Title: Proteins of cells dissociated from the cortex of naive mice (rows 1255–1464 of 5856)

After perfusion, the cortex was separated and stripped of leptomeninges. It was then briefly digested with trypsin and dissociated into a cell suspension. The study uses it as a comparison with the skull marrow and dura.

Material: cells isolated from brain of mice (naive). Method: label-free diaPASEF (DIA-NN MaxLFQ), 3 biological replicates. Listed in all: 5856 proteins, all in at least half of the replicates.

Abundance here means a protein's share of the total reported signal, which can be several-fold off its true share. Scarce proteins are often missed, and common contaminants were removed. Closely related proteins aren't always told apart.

rank,symbol,accession,description,amount (%),found_in
1255,Plg,P20918,Plasminogen,0.012,3/3
1256,Csmd3,Q80T79,CUB and sushi domain-containing protein 3,0.012,3/3
1257,Git1,Q68FF6,ARF GTPase-activating protein GIT1,0.012,3/3
1258,Epdr1,Q99M71,Mammalian ependymin-related protein 1,0.012,3/3
1259,Rps3a,P97351,Small ribosomal subunit protein eS1,0.012,3/3
1260,Fech,P22315,"Ferrochelatase, mitochondrial",0.012,3/3
1261,Vwa8,Q8CC88,von Willebrand factor A domain-containing protein 8,0.012,3/3
1262,Agap2,Q3UHD9,"Arf-GAP with GTPase, ANK repeat and PH domain-containing protein 2",0.012,3/3
1263,Pgls,Q9CQ60,6-phosphogluconolactonase,0.012,3/3
1264,Syt12,Q920N7,Synaptotagmin-12,0.012,3/3
1265,Psme1,P97371,Proteasome activator complex subunit 1,0.012,3/3
1266,Dhx9,O70133,ATP-dependent RNA helicase A,0.012,3/3
1267,Sorbs2,Q3UTJ2,Sorbin and SH3 domain-containing protein 2,0.012,3/3
1268,Dhrs1,Q99L04,Dehydrogenase/reductase SDR family member 1,0.012,3/3
1269,Cpne4,Q8BLR2,Copine-4,0.012,3/3
1270,Adcy9,P51830,Adenylate cyclase type 9,0.012,3/3
1271,Ppp2r5c,Q60996,Serine/threonine-protein phosphatase 2A 56 kDa regulatory subunit gamma isoform,0.012,3/3
1272,Sgip1,Q8VD37,SH3-containing GRB2-like protein 3-interacting protein 1,0.012,3/3
1273,Rock2,P70336,Rho-associated protein kinase 2,0.012,3/3
1274,Dnpep,Q9Z2W0,Aspartyl aminopeptidase,0.012,3/3
1275,Rfc4,Q99J62,Replication factor C subunit 4,0.012,2/3
1276,Col3a1,P08121,Collagen alpha-1(III) chain,0.012,3/3
1277,Cracr2a,Q3UP38,EF-hand calcium-binding domain-containing protein 4B,0.012,3/3
1278,Psma7,Q9Z2U0,Proteasome subunit alpha type-7,0.012,3/3
1279,Cit,P49025,Citron Rho-interacting kinase,0.012,3/3
1280,Ganc,Q8BVW0,Neutral alpha-glucosidase C,0.012,3/3
1281,Ipo7,Q9EPL8,Importin-7,0.012,3/3
1282,Slc24a4,Q8CGQ8,Sodium/potassium/calcium exchanger 4,0.012,3/3
1283,Mtx2,O88441,Metaxin-2,0.012,3/3
1284,Cfap410,Q8C6G1,Cilia- and flagella-associated protein 410,0.012,3/3
1285,Acot1/Acot2,O55137,Acyl-coenzyme A thioesterase 1,0.012,3/3
1286,Ppm1h,Q3UYC0,Protein phosphatase 1H,0.012,3/3
1287,Dpp3,Q99KK7,Dipeptidyl peptidase 3,0.012,3/3
1288,Spag1,Q80ZX8,Sperm-associated antigen 1,0.011,3/3
1289,Ubqln2,Q9QZM0,Ubiquilin-2,0.011,3/3
1290,Rps26,P62855,Small ribosomal subunit protein eS26,0.011,3/3
1291,Tpd52,Q62393,Tumor protein D52,0.011,3/3
1292,Grk3/Grk2,Q3UYH7,G protein-coupled receptor kinase 3,0.011,3/3
1293,Surf6,P70279,Surfeit locus protein 6,0.011,3/3
1294,Tex2,Q6ZPJ0,Testis-expressed protein 2,0.011,3/3
1295,Slc26a11,Q80ZD3,Sodium-independent sulfate anion transporter,0.011,2/3
1296,Psmb4,P99026,Proteasome subunit beta type-4,0.011,3/3
1297,Tpst1,O70281,Protein-tyrosine sulfotransferase 1,0.011,2/3
1298,Psmb3,Q9R1P1,Proteasome subunit beta type-3,0.011,3/3
1299,Atp6ap1,Q9R1Q9,V-type proton ATPase subunit S1,0.011,3/3
1300,Septin2,P42208,Septin-2,0.011,3/3
1301,Caskin1,Q6P9K8,Caskin-1,0.011,3/3
1302,Arl3,Q9WUL7,ADP-ribosylation factor-like protein 3,0.011,3/3
1303,Rbx1,P62878,E3 ubiquitin-protein ligase RBX1,0.011,3/3
1304,Bpnt1,Q9Z0S1,"3'(2'),5'-bisphosphate nucleotidase 1",0.011,3/3
1305,Rpl7a,P12970,Large ribosomal subunit protein eL8,0.011,3/3
1306,Lta4h,P24527,Leukotriene A-4 hydrolase,0.011,3/3
1307,H2ax/H2ac21,P27661,Histone H2AX,0.011,3/3
1308,Gpx4,O70325,Phospholipid hydroperoxide glutathione peroxidase GPX4,0.011,3/3
1309,Arr3,Q9EQP6,Arrestin-C,0.011,3/3
1310,Prkcd,P28867,Protein kinase C delta type,0.011,3/3
1311,Fahd2a,Q3TC72,"Oxaloacetate tautomerase Fahd2a, mitochondrial",0.011,3/3
1312,Cdh13,Q9WTR5,Cadherin-13,0.011,3/3
1313,Emb,P21995,Embigin,0.011,3/3
1314,Endod1,Q8C522,Endonuclease domain-containing 1 protein,0.011,3/3
1315,Nt5c,Q9JM14,"5'(3')-deoxyribonucleotidase, cytosolic type",0.011,3/3
1316,Dctn3,Q9Z0Y1,Dynactin subunit 3,0.011,3/3
1317,Rps12,P63323,Small ribosomal subunit protein eS12,0.011,3/3
1318,Gart,Q64737,Trifunctional purine biosynthetic protein adenosine-3,0.011,3/3
1319,Ngef,Q8CHT1,Ephexin-1,0.011,3/3
1320,Chp1,P61022,Calcineurin B homologous protein 1,0.011,3/3
1321,Taf1,Q80UV9,Transcription initiation factor TFIID subunit 1,0.011,3/3
1322,Hars1,Q61035,"Histidine--tRNA ligase, cytoplasmic",0.011,3/3
1323,Huwe1,Q7TMY8,E3 ubiquitin-protein ligase HUWE1,0.011,3/3
1324,Gna11,P21278,Guanine nucleotide-binding protein subunit alpha-11,0.011,3/3
1325,Clip2,Q9Z0H8,CAP-Gly domain-containing linker protein 2,0.011,3/3
1326,Nefh,P19246,Neurofilament heavy polypeptide,0.011,3/3
1327,Mtrex,Q9CZU3,Exosome RNA helicase MTR4,0.011,3/3
1328,Rpl14,Q9CR57,Large ribosomal subunit protein eL14,0.011,3/3
1329,Lum,P51885,Lumican,0.011,3/3
1330,Snx3,O70492,Sorting nexin-3,0.011,3/3
1331,Plcg1,Q62077,"1-phosphatidylinositol 4,5-bisphosphate phosphodiesterase gamma-1",0.011,3/3
1332,Eif4b,Q8BGD9,Eukaryotic translation initiation factor 4B,0.011,3/3
1333,Vta1,Q9CR26,Vacuolar protein sorting-associated protein VTA1 homolog,0.011,3/3
1334,Pik3c2a,Q61194,Phosphatidylinositol 4-phosphate 3-kinase C2 domain-containing subunit alpha,0.011,3/3
1335,Pros1,Q08761,Vitamin K-dependent protein S,0.011,3/3
1336,Cenpv,Q9CXS4,Centromere protein V,0.011,3/3
1337,Nit2,Q9JHW2,Omega-amidase NIT2,0.011,3/3
1338,Xrn1,P97789,5'-3' exoribonuclease 1,0.011,3/3
1339,Rpl27a,P14115,Large ribosomal subunit protein uL15,0.011,3/3
1340,Adam11,Q9R1V4,Disintegrin and metalloproteinase domain-containing protein 11,0.011,3/3
1341,Itpr1,P11881,"Inositol 1,4,5-trisphosphate-gated calcium channel ITPR1",0.011,3/3
1342,Stmn2,P55821,Stathmin-2,0.011,3/3
1343,Me1,P06801,NADP-dependent malic enzyme,0.011,3/3
1344,Me3,Q8BMF3,"NADP-dependent malic enzyme, mitochondrial",0.011,3/3
1345,Cdh19,E9Q3A7,"Cadherin 19, type 2",0.011,3/3
1346,Arrb1,Q8BWG8,Beta-arrestin-1,0.011,3/3
1347,Gsk3b,Q9WV60,Glycogen synthase kinase-3 beta,0.011,3/3
1348,Usp9x,P70398,Ubiquitin carboxyl-terminal hydrolase 9X,0.011,3/3
1349,Apob,E9Q414,Apolipoprotein B-100,0.011,3/3
1350,Dpy30,Q99LT0,Protein dpy-30 homolog,0.011,3/3
1351,Prps2,Q9CS42,Ribose-phosphate pyrophosphokinase 2,0.011,3/3
1352,Abl1/Abl2,P00520,Tyrosine-protein kinase ABL1,0.011,3/3
1353,Nt5dc3,Q3UHB1,5'-nucleotidase domain-containing protein 3,0.011,3/3
1354,Acadm,P45952,"Medium-chain specific acyl-CoA dehydrogenase, mitochondrial",0.011,3/3
1355,Hlf,Q8BW74,Hepatic leukemia factor,0.011,3/3
1356,Trim9,Q8C7M3,E3 ubiquitin-protein ligase TRIM9,0.011,3/3
1357,Myh14,Q6URW6,Myosin-14,0.011,3/3
1358,Vcl,Q64727,Vinculin,0.011,3/3
1359,Rbm25,B2RY56,RNA-binding protein 25,0.011,3/3
1360,Glrx,Q9QUH0,Glutaredoxin-1,0.011,3/3
1361,Col1a2,Q01149,Collagen alpha-2(I) chain,0.011,3/3
1362,Nlgn2,Q69ZK9,Neuroligin-2,0.011,3/3
1363,Cacybp,Q9CXW3,Calcyclin-binding protein,0.011,3/3
1364,Stat4,P42228,Signal transducer and activator of transcription 4,0.011,3/3
1365,Dscam,Q9ERC8,Cell adhesion molecule DSCAM,0.011,3/3
1366,Cntn6,Q9JMB8,Contactin-6,0.011,3/3
1367,Mocs3,A2BDX3,Adenylyltransferase and sulfurtransferase MOCS3,0.011,3/3
1368,Bag6,Q9Z1R2,Large proline-rich protein BAG6,0.011,3/3
1369,Tktl1,Q99MX0,Transketolase-like protein 1,0.011,3/3
1370,Nadsyn1,Q711T7,Glutamine-dependent NAD(+) synthetase,0.011,3/3
1371,Uqcr11,Q9CPX8,Cytochrome b-c1 complex subunit 10,0.011,3/3
1372,Strn,O55106,Striatin,0.011,3/3
1373,Syne1,Q6ZWR6,Nesprin-1,0.011,3/3
1374,Psmd1,Q3TXS7,26S proteasome non-ATPase regulatory subunit 1,0.011,3/3
1375,Pgm5,Q8BZF8,Phosphoglucomutase-like protein 5,0.011,3/3
1376,Slc44a2,Q8BY89,Choline transporter-like protein 2,0.011,3/3
1377,Wasf3,Q8VHI6,Actin-binding protein WASF3,0.011,3/3
1378,Ftl1,P29391,Ferritin light chain 1,0.011,3/3
1379,Yars1,Q91WQ3,"Tyrosine--tRNA ligase, cytoplasmic",0.011,3/3
1380,Prkce,P16054,Protein kinase C epsilon type,0.011,3/3
1381,Capn2,O08529,Calpain-2 catalytic subunit,0.011,3/3
1382,Prrt3,Q6PE13,Proline-rich transmembrane protein 3,0.011,3/3
1383,Acyp1,P56376,Acylphosphatase-1,0.011,3/3
1384,Usp14,Q9JMA1,Ubiquitin carboxyl-terminal hydrolase 14,0.011,3/3
1385,Blvra,Q9CY64,Biliverdin reductase A,0.011,3/3
1386,Lin7b,O88951,Protein lin-7 homolog B,0.011,3/3
1387,Spg7,Q3ULF4,Mitochondrial inner membrane m-AAA protease component paraplegin,0.011,3/3
1388,Synj2bp,Q9D6K5,Synaptojanin-2-binding protein,0.011,3/3
1389,Smc4,Q8CG47,Structural maintenance of chromosomes protein 4,0.011,3/3
1390,Psd2,Q6P1I6,PH and SEC7 domain-containing protein 2,0.011,2/3
1391,Iqsec2,Q5DU25,IQ motif and SEC7 domain-containing protein 2,0.011,3/3
1392,Psmc1,P62192,26S proteasome regulatory subunit 4,0.011,3/3
1393,Cmpk2,Q3U5Q7,"UMP-CMP kinase 2, mitochondrial",0.011,3/3
1394,Plpp3,Q99JY8,Phospholipid phosphatase 3,0.011,3/3
1395,Gabrg2,P22723,Gamma-aminobutyric acid receptor subunit gamma-2,0.011,3/3
1396,Sptb,P15508,"Spectrin beta chain, erythrocytic",0.011,3/3
1397,Itgb7,P26011,Integrin beta-7,0.011,2/3
1398,Hmox2,O70252,Heme oxygenase 2,0.011,3/3
1399,Herc2,Q4U2R1,E3 ubiquitin-protein ligase HERC2,0.011,3/3
1400,Ruvbl2,Q9WTM5,RuvB-like 2,0.011,3/3
1401,Plcg2,Q8CIH5,"1-phosphatidylinositol 4,5-bisphosphate phosphodiesterase gamma-2",0.011,3/3
1402,Mpp3,O88910,MAGUK p55 subfamily member 3,0.011,3/3
1403,Nup98,Q6PFD9,Nuclear pore complex protein Nup98-Nup96,0.011,3/3
1404,Psmc3,O88685,26S proteasome regulatory subunit 6A,0.011,3/3
1405,Gpx1,P11352,Glutathione peroxidase 1,0.011,3/3
1406,Ubqln1,Q8R317,Ubiquilin-1,0.011,3/3
1407,Eif4e,P63073,Eukaryotic translation initiation factor 4E,0.011,3/3
1408,Timm44,O35857,Mitochondrial import inner membrane translocase subunit TIM44,0.011,3/3
1409,Xpnpep1,Q6P1B1,Xaa-Pro aminopeptidase 1,0.011,3/3
1410,Hspa2,P17156,Heat shock-related 70 kDa protein 2,0.011,3/3
1411,Anxa8,O35640,Annexin A8,0.011,3/3
1412,Timm8a1,Q9WVA2,Mitochondrial import inner membrane translocase subunit Tim8 A,0.011,3/3
1413,Mmp11,Q02853,Stromelysin-3,0.011,2/3
1414,Mtcl3,Q6NZL0,Microtubule cross-linking factor 3,0.01,3/3
1415,Kif21a,Q9QXL2,Kinesin-like protein KIF21A,0.01,3/3
1416,Ralgapa2,A3KGS3,Ral GTPase-activating protein subunit alpha-2,0.01,2/3
1417,Rab21,P35282,Ras-related protein Rab-21,0.01,3/3
1418,Hmgb1,P63158,High mobility group protein B1,0.01,3/3
1419,Ap3m2,Q8R2R9,AP-3 complex subunit mu-2,0.01,3/3
1420,Psmd11,Q8BG32,26S proteasome non-ATPase regulatory subunit 11,0.01,3/3
1421,Gars1,Q9CZD3,Glycine--tRNA ligase,0.01,3/3
1422,Psmc6,P62334,26S proteasome regulatory subunit 10B,0.01,3/3
1423,Aldh1l1,Q8R0Y6,Cytosolic 10-formyltetrahydrofolate dehydrogenase,0.01,3/3
1424,Kcnma1,Q08460,Calcium-activated potassium channel subunit alpha-1,0.01,3/3
1425,Pde1b,Q01065,"Dual specificity calcium/calmodulin-dependent 3',5'-cyclic nucleotide phosphodiesterase 1B",0.01,3/3
1426,Pef1,Q8BFY6,Peflin,0.01,3/3
1427,Erh,P84089,Enhancer of rudimentary homolog,0.01,3/3
1428,Ppfia4,B8QI36,Liprin-alpha 4,0.01,3/3
1429,Phip,Q8VDD9,PH-interacting protein,0.01,3/3
1430,Marf1,Q8BJ34,Meiosis regulator and mRNA stability factor 1,0.01,3/3
1431,Fkbp4,P30416,Peptidyl-prolyl cis-trans isomerase FKBP4,0.01,3/3
1432,Hexb,P20060,Beta-hexosaminidase subunit beta,0.01,3/3
1433,Gdap1,O88741,Ganglioside-induced differentiation-associated protein 1,0.01,3/3
1434,Stk32b,Q9JJX8,Serine/threonine-protein kinase 32B,0.01,3/3
1435,Gabrb2,P63137,Gamma-aminobutyric acid receptor subunit beta-2,0.01,3/3
1436,M6pr,P24668,Cation-dependent mannose-6-phosphate receptor,0.01,3/3
1437,Nif3l1,Q9EQ80,NIF3-like protein 1,0.01,3/3
1438,Lrp2,A2ARV4,Low-density lipoprotein receptor-related protein 2,0.01,3/3
1439,S100a13,P97352,Protein S100-A13,0.01,3/3
1440,Rims1,Q99NE5,Regulating synaptic membrane exocytosis protein 1,0.01,3/3
1441,Rbbp4/Rbbp7,Q60972,Histone-binding protein RBBP4,0.01,3/3
1442,Cmtm4,Q8CJ61,CKLF-like MARVEL transmembrane domain-containing protein 4,0.01,3/3
1443,Agl,F8VPN4,4-alpha-glucanotransferase,0.01,3/3
1444,Serpinf1,P97298,Pigment epithelium-derived factor,0.01,3/3
1445,Irf4,Q64287,Interferon regulatory factor 4,0.01,3/3
1446,Tom1,O88746,Target of Myb1 membrane trafficking protein,0.01,3/3
1447,Asap1,Q9QWY8,"Arf-GAP with SH3 domain, ANK repeat and PH domain-containing protein 1",0.01,3/3
1448,Ak2,Q9WTP6,"Adenylate kinase 2, mitochondrial",0.01,3/3
1449,Aqp4,P55088,Aquaporin-4,0.01,3/3
1450,Ccdc22,Q9JIG7,Coiled-coil domain-containing protein 22,0.01,3/3
1451,Pcyox1,Q9CQF9,Prenylcysteine oxidase 1,0.01,3/3
1452,Rps7,P62082,Small ribosomal subunit protein eS7,0.01,3/3
1453,Rgs20,Q9QZB1,Regulator of G-protein signaling 20,0.01,3/3
1454,Inpp4a,Q9EPW0,Inositol polyphosphate-4-phosphatase type I A,0.01,3/3
1455,Syncrip,Q7TMK9,Heterogeneous nuclear ribonucleoprotein Q,0.01,3/3
1456,Dlg5,E9Q9R9,Disks large homolog 5,0.01,2/3
1457,Ptk2b,Q9QVP9,Protein-tyrosine kinase 2-beta,0.01,3/3
1458,Rogdi,Q3TDK6,Protein rogdi homolog,0.01,3/3
1459,Nxpe4,Q52KP5,NXPE family member 4,0.01,3/3
1460,Rps6,P62754,Small ribosomal subunit protein eS6,0.01,3/3
1461,Scamp1,Q8K021,Secretory carrier-associated membrane protein 1,0.01,3/3
1462,Tiprl,Q8BH58,TIP41-like protein,0.01,3/3
1463,Tf,Q921I1,Serotransferrin,0.01,3/3
1464,Ccdc47,Q9D024,PAT complex subunit CCDC47,0.01,3/3